# Schizosaccharomyces pombe CUB1 family protein C30C2.08 (SPAC30C2.08) [Q9P6K3]

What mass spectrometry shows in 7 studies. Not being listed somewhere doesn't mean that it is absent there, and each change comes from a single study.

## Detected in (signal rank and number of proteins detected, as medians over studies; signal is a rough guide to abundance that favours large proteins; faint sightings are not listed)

cultured cells	#560 of 1800 (4 studies, 530 to 750)

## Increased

fission yeast p41-nmt1:slp1 cells grown in EMM | thiamine (4 h, slp1 repression) vs 0 h | 1.6x (n=4)
fission yeast p41-nmt1:slp1 cells grown in EMM | thiamine (6 h, slp1 repression) vs 0 h | 1.7x (n=4)
Schizosaccharomyces pombe whole-cell lysates | phosphate-free medium for 8 h vs before starvation | 1.3x
Schizosaccharomyces pombe whole-cell lysates | phosphate-free medium for 12 h vs before starvation | 1.5x
Schizosaccharomyces pombe whole-cell lysates | phosphate-free medium for 24 h vs before starvation | 1.5x
culture medium of Schizosaccharomyces pombe cells grown in defined synthetic medium for 12 h | phosphate starvation for 12 h vs phosphate-replete medium | 3.8x (n=3)

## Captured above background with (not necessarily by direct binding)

anti-GFP pull-downs from Schizosaccharomyces pombe cells | Epe1-GFP pull-down vs untagged control | quantified only in Epe1-GFP (n=3)